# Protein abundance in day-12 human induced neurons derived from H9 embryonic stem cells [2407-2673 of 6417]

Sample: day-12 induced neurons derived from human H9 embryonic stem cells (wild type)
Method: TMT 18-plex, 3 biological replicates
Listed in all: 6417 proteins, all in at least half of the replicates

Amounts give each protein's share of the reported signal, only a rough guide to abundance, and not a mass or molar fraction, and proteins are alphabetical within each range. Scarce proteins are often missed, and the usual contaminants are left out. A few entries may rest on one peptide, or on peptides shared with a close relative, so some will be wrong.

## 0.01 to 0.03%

| gene | protein name |
| --- | --- |
| ABHD10 | Palmitoyl-protein thioesterase ABHD10, mitochondrial |
| ABL1 | Tyrosine-protein kinase ABL1 |
| ACADM | Medium-chain specific acyl-CoA dehydrogenase, mitochondrial |
| ACSF2 | Medium-chain acyl-CoA ligase ACSF2, mitochondrial |
| ACTR8 | Actin-related protein 8 |
| ADO | 2-aminoethanethiol dioxygenase |
| AGO3 | Protein argonaute-3 |
| AK1 | Adenylate kinase isoenzyme 1 |
| AKT1 | RAC-alpha serine/threonine-protein kinase |
| AKT2 | RAC-beta serine/threonine-protein kinase |
| ALDH16A1 | Aldehyde dehydrogenase family 16 member A1 |
| ANKRD50 | Ankyrin repeat domain-containing protein 50 |
| AP3M1 | AP-3 complex subunit mu-1 |
| APOOL | MICOS complex subunit MIC27 |
| APRT | Adenine phosphoribosyltransferase |
| ARFGEF2 | Brefeldin A-inhibited guanine nucleotide-exchange protein 2 |
| ATE1 | Arginyl-tRNA--protein transferase 1 |
| ATG2B | Autophagy-related protein 2 homolog B |
| ATG3 | Ubiquitin-like-conjugating enzyme ATG3 |
| BDH2 | Dehydrogenase/reductase SDR family member 6 |
| BLOC1S1 | Biogenesis of lysosome-related organelles complex 1 subunit 1 |
| BRK1 | Protein BRICK1 |
| CANT1 | Soluble calcium-activated nucleotidase 1 |
| CCDC12 | Coiled-coil domain-containing protein 12 |
| CCDC88B | Coiled-coil domain-containing protein 88B |
| CCZ1 | Vacuolar fusion protein CCZ1 homolog |
| CD47 | Leukocyte surface antigen CD47 |
| CDC40 | Pre-mRNA-processing factor 17 |
| CDK9 | Cyclin-dependent kinase 9 |
| CHCHD6 | MICOS complex subunit MIC25 |
| CHD1L | Chromodomain-helicase-DNA-binding protein 1-like |
| CHEK2 | Serine/threonine-protein kinase Chk2 |
| CLN5 | Bis(monoacylglycero)phosphate synthase CLN5 |
| CMPK1 | UMP-CMP kinase |
| COG3 | Conserved oligomeric Golgi complex subunit 3 |
| COG4 | Conserved oligomeric Golgi complex subunit 4 |
| CPEB4 | Cytoplasmic polyadenylation element-binding protein 4 |
| CRKL | Crk-like protein |
| CSNK2A2 | Casein kinase II subunit alpha' |
| CTBS | Di-N-acetylchitobiase |
| CTNND2 | Catenin delta-2 |
| DBR1 | Lariat debranching enzyme |
| DCAF7 | DDB1- and CUL4-associated factor 7 |
| DDX52 | Probable ATP-dependent RNA helicase DDX52 |
| DHTKD1 | 2-oxoadipate dehydrogenase complex component E1 |
| DNAAF2 | Protein kintoun |
| DNAJC3 | DnaJ homolog subfamily C member 3 |
| DOCK1 | Dedicator of cytokinesis protein 1 |
| ECI1 | Enoyl-CoA delta isomerase 1, mitochondrial |
| EIF1AD | Probable RNA-binding protein EIF1AD |
| EIF4B | Eukaryotic translation initiation factor 4B |
| EIPR1 | EARP and GARP complex-interacting protein 1 |
| ELP3 | Elongator complex protein 3 |
| EPM2AIP1 | EPM2A-interacting protein 1 |
| FABP3 | Fatty acid-binding protein, heart |
| FAF1 | FAS-associated factor 1 |
| FAM32A | Protein FAM32A |
| FAM98A | Protein FAM98A |
| FANCI | Fanconi anemia group I protein |
| FN3KRP | Ketosamine-3-kinase |
| GAA | Lysosomal alpha-glucosidase |
| GATD3 | Glutamine amidotransferase-like class 1 domain-containing protein 3, mitochondrial |
| GATM | Glycine amidinotransferase, mitochondrial |
| GBF1 | Golgi-specific brefeldin A-resistance guanine nucleotide exchange factor 1 |
| GEMIN4 | Gem-associated protein 4 |
| GFM2 | Ribosome-releasing factor 2, mitochondrial |
| GFPT1 | Glutamine--fructose-6-phosphate aminotransferase [isomerizing] 1 |
| GGH | Gamma-glutamyl hydrolase |
| GKAP1 | G kinase-anchoring protein 1 |
| GLE1 | mRNA export factor GLE1 |
| GLG1 | Golgi apparatus protein 1 |
| GNL1 | Guanine nucleotide-binding protein-like 1 |
| GOLGA1 | Golgin subfamily A member 1 |
| GOLGA5 | Golgin subfamily A member 5 |
| GPKOW | G-patch domain and KOW motifs-containing protein |
| GXYLT1 | Glucoside xylosyltransferase 1 |
| H1-5 | Histone H1.5 |
| HDDC2 | 5'-deoxynucleotidase HDDC2 |
| HGS | Hepatocyte growth factor-regulated tyrosine kinase substrate |
| HIP1 | Huntingtin-interacting protein 1 |
| HMGB1 | High mobility group protein B1 |
| HSDL1 | Inactive hydroxysteroid dehydrogenase-like protein 1 |
| IGFBPL1 | Insulin-like growth factor-binding protein-like 1 |
| INTS6 | Integrator complex subunit 6 |
| IQSEC1 | IQ motif and SEC7 domain-containing protein 1 |
| KATNAL1 | Katanin p60 ATPase-containing subunit A-like 1 |
| KCNB2 | Potassium voltage-gated channel subfamily B member 2 |
| KCTD10 | BTB/POZ domain-containing adapter for CUL3-mediated RhoA degradation protein 3 |
| KHDRBS2 | KH domain-containing, RNA-binding, signal transduction-associated protein 2 |
| LACTB | Serine beta-lactamase-like protein LACTB, mitochondrial |
| LIN7A | Protein lin-7 homolog A |
| LSAMP | Limbic system-associated membrane protein |
| LSM6 | U6 snRNA-associated Sm-like protein LSm6 |
| LYAR | Cell growth-regulating nucleolar protein |
| MAGI1 | Membrane-associated guanylate kinase, WW and PDZ domain-containing protein 1 |
| MALT1 | Mucosa-associated lymphoid tissue lymphoma translocation protein 1 |
| MED10 | Mediator of RNA polymerase II transcription subunit 10 |
| MED18 | Mediator of RNA polymerase II transcription subunit 18 |
| MFGE8 | Lactadherin |
| MFN2 | Mitofusin-2 |
| MSH3 | DNA mismatch repair protein Msh3 |
| MTCL2 | Microtubule cross-linking factor 2 |
| MTIF2 | Translation initiation factor IF-2, mitochondrial |
| MTMR1 | Phosphatidylinositol-3-phosphate phosphatase MTMR1 |
| NAA30 | N-alpha-acetyltransferase 30 |
| NCBP3 | Nuclear cap-binding protein subunit 3 |
| NCOA6 | Nuclear receptor coactivator 6 |
| NCSTN | Nicastrin |
| NDUFA4 | Cytochrome c oxidase subunit NDUFA4 |
| NDUFB10 | NADH dehydrogenase [ubiquinone] 1 beta subcomplex subunit 10 |
| NDUFS8 | NADH dehydrogenase [ubiquinone] iron-sulfur protein 8, mitochondrial |
| NEK9 | Serine/threonine-protein kinase Nek9 |
| NELFA | Negative elongation factor A |
| NIT1 | Deaminated glutathione amidase |
| NME1 | Nucleoside diphosphate kinase A |
| NOL11 | Nucleolar protein 11 |
| NRP1 | Neuropilin-1 |
| NUP88 | Nuclear pore complex protein Nup88 |
| OGFOD1 | Prolyl 3-hydroxylase OGFOD1 |
| OSBPL1A | Oxysterol-binding protein-related protein 1 |
| OTULIN | Ubiquitin thioesterase otulin |
| PAK5 | Serine/threonine-protein kinase PAK 5 |
| PEA15 | Astrocytic phosphoprotein PEA-15 |
| PFDN6 | Prefoldin subunit 6 |
| PHACTR4 | Phosphatase and actin regulator 4 |
| PIP4K2B | Phosphatidylinositol 5-phosphate 4-kinase type-2 beta |
| PKN2 | Serine/threonine-protein kinase N2 |
| PLBD2 | Putative phospholipase B-like 2 |
| PLCB3 | 1-phosphatidylinositol 4,5-bisphosphate phosphodiesterase beta-3 |
| POLB | DNA polymerase beta |
| PPP1R18 | Phostensin |
| PPP1R2 | Protein phosphatase inhibitor 2 |
| PPP4C | Serine/threonine-protein phosphatase 4 catalytic subunit |
| PPP6C | Serine/threonine-protein phosphatase 6 catalytic subunit |
| PPP6R1 | Serine/threonine-protein phosphatase 6 regulatory subunit 1 |
| PPP6R2 | Serine/threonine-protein phosphatase 6 regulatory subunit 2 |
| PRKACA | cAMP-dependent protein kinase catalytic subunit alpha |
| PRKAR1A | cAMP-dependent protein kinase type I-alpha regulatory subunit |
| PRKG1 | cGMP-dependent protein kinase 1 |
| PSMB3 | Proteasome subunit beta type-3 |
| PSMD8 | 26S proteasome non-ATPase regulatory subunit 8 |
| PSME2 | Proteasome activator complex subunit 2 |
| PTMA | Prothymosin alpha |
| RALGPS2 | Ras-specific guanine nucleotide-releasing factor RalGPS2 |
| RAVER1 | Ribonucleoprotein PTB-binding 1 |
| RBM17 | Splicing factor 45 |
| REV3L | DNA polymerase zeta catalytic subunit |
| RHOA | Transforming protein RhoA |
| RILPL1 | RILP-like protein 1 |
| RPS15 | Small ribosomal subunit protein uS19 |
| RPS27 | Small ribosomal subunit protein eS27 |
| RRM2 | Ribonucleoside-diphosphate reductase subunit M2 |
| SAMHD1 | Deoxynucleoside triphosphate triphosphohydrolase SAMHD1 |
| SARS2 | Serine--tRNA ligase, mitochondrial |
| SBF1 | Myotubularin-related protein 5 |
| SDE2 | Splicing regulator SDE2 |
| SF3A3 | Splicing factor 3A subunit 3 |
| SF3B4 | Splicing factor 3B subunit 4 |
| SGTB | Small glutamine-rich tetratricopeptide repeat-containing protein beta |
| SIPA1L3 | Signal-induced proliferation-associated 1-like protein 3 |
| SLC17A7 | Vesicular glutamate transporter 1 |
| SLC25A5 | ADP/ATP translocase 2 |
| SLC39A6 | Zinc transporter ZIP6 |
| SOS1 | Son of sevenless homolog 1 |
| SPC24 | Kinetochore protein Spc24 |
| SPCS1 | Signal peptidase complex subunit 1 |
| SPCS2 | Signal peptidase complex subunit 2 |
| SPTLC2 | Serine palmitoyltransferase 2 |
| SRP9 | Signal recognition particle 9 kDa protein |
| STAM2 | Signal transducing adapter molecule 2 |
| STAMBP | STAM-binding protein |
| STK38 | Serine/threonine-protein kinase 38 |
| STK38L | Serine/threonine-protein kinase 38-like |
| STMN3 | Stathmin-3 |
| TAF7 | Transcription initiation factor TFIID subunit 7 |
| TAGLN2 | Transgelin-2 |
| TFB1M | Dimethyladenosine transferase 1, mitochondrial |
| TMEM65 | Transmembrane protein 65 |
| TOM1 | Target of Myb1 membrane trafficking protein |
| TOPBP1 | DNA topoisomerase 2-binding protein 1 |
| TPM1 | Tropomyosin alpha-1 chain |
| TRA2B | Transformer-2 protein homolog beta |
| TRNT1 | CCA tRNA nucleotidyltransferase 1, mitochondrial |
| UBE2H | Ubiquitin-conjugating enzyme E2 H |
| UBE4A | Ubiquitin conjugation factor E4 A |
| UBR5 | E3 ubiquitin-protein ligase UBR5 |
| UNC13A | Protein unc-13 homolog A |
| UTP20 | Small subunit processome component 20 homolog |
| UTP3 | Something about silencing protein 10 |
| VEZT | F8W8C2_HUMAN Vezatin |
| VPS11 | Vacuolar protein sorting-associated protein 11 homolog |
| VPS25 | Vacuolar protein-sorting-associated protein 25 |
| VPS37B | Vacuolar protein sorting-associated protein 37B |
| WDR5 | WD repeat-containing protein 5 |
| WDR75 | WD repeat-containing protein 75 |
| WDR81 | WD repeat-containing protein 81 |
| WIPI2 | WD repeat domain phosphoinositide-interacting protein 2 |
| ZC3H11A | Zinc finger CCCH domain-containing protein 11A |
| ZFTRAF1 | Zinc finger TRAF-type-containing protein 1 |
| ZNF131 | Zinc finger protein 131 |
| ZNF318 | Zinc finger protein 318 |
| ZNF384 | Zinc finger protein 384 |
| ZNF622 | Cytoplasmic 60S subunit biogenesis factor ZNF622 |

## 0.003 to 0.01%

| gene | name |
| --- | --- |
| AIDA | Axin interactor, dorsalization-associated protein |
| AMOT | Angiomotin |
| APLP1 | Amyloid beta precursor like protein 1 |
| AQR | RNA helicase aquarius |
| ARHGAP21 | Rho GTPase-activating protein 21 |
| ARID2 | AT-rich interactive domain-containing protein 2 |
| ATOX1 | Copper transport protein ATOX1 |
| CAMKK2 | Calcium/calmodulin-dependent protein kinase kinase 2 |
| CCDC6 | Coiled-coil domain-containing protein 6 |
| CELSR3 | Cadherin EGF LAG seven-pass G-type receptor 3 |
| CYP7B1 | Cytochrome P450 7B1 |
| DLG1 | Disks large homolog 1 |
| DOP1B | Protein DOP1B |
| ESYT2 | Extended synaptotagmin-2 |
| GIT2 | ARF GTPase-activating protein GIT2 |
| GK | Glycerol kinase |
| IAH1 | Isoamyl acetate-hydrolyzing esterase 1 homolog |
| KDM3A | Lysine-specific demethylase 3A |
| KIF21B | Kinesin-like protein KIF21B |
| KMT2B | Histone-lysine N-methyltransferase 2B |
| LNPK | Endoplasmic reticulum junction formation protein lunapark |
| MAP7D1 | MAP7 domain-containing protein 1 |
| MAPK14 | Mitogen-activated protein kinase 14 |
| MARCKS | Myristoylated alanine-rich C-kinase substrate |
| MESD | LRP chaperone MESD |
| METTL14 | N(6)-adenosine-methyltransferase non-catalytic subunit METTL14 |
| MEX3A | RNA-binding protein MEX3A |
| MICALL1 | MICAL-like protein 1 |
| MIS12 | Protein MIS12 homolog |
| MRPL11 | Large ribosomal subunit protein uL11m |
| MRPS22 | Small ribosomal subunit protein mS22 |
| MYO9A | Unconventional myosin-IXa |
| N4BP1 | NEDD4-binding protein 1 |
| NKRF | NF-kappa-B-repressing factor |
| NOL6 | Nucleolar protein 6 |
| OXR1 | Oxidation resistance protein 1 |
| P4HA1 | Prolyl 4-hydroxylase subunit alpha-1 |
| PDE6D | Retinal rod rhodopsin-sensitive cGMP 3',5'-cyclic phosphodiesterase subunit delta |
| PELI2 | E3 ubiquitin-protein ligase pellino homolog 2 |
| PNPLA4 | Patatin-like phospholipase domain-containing protein 4 |
| PPIP5K2 | Inositol hexakisphosphate and diphosphoinositol-pentakisphosphate kinase 2 |
| PQBP1 | Polyglutamine-binding protein 1 |
| PRUNE1 | Exopolyphosphatase PRUNE1 |
| QKI | KH domain-containing RNA-binding protein QKI |
| RAB35 | Ras-related protein Rab-35 |
| RB1 | Retinoblastoma-associated protein |
| SCARB2 | Lysosome membrane protein 2 |
| SEC22B | Vesicle-trafficking protein SEC22b |
| SEPTIN6 | Septin-6 |
| SMPD3 | Sphingomyelin phosphodiesterase 3 |
| SNX5 | Sorting nexin-5 |
| SPINDOC | Spindlin interactor and repressor of chromatin-binding protein |
| SRSF7 | Serine/arginine-rich splicing factor 7 |
| TBRG4 | FAST kinase domain-containing protein 4 |
| TIMM44 | Mitochondrial import inner membrane translocase subunit TIM44 |
| TM9SF3 | Transmembrane 9 superfamily member 3 |
| TUT4 | Terminal uridylyltransferase 4 |
| UFD1 | Ubiquitin recognition factor in ER-associated degradation protein 1 |
| UNC45A | Protein unc-45 homolog A |
| UTP18 | U3 small nucleolar RNA-associated protein 18 homolog |
| UTRN | Utrophin |
| WASHC3 | WASH complex subunit 3 |
| WASHC4 | WASH complex subunit 4 |
| ZNF292 | Zinc finger protein 292 |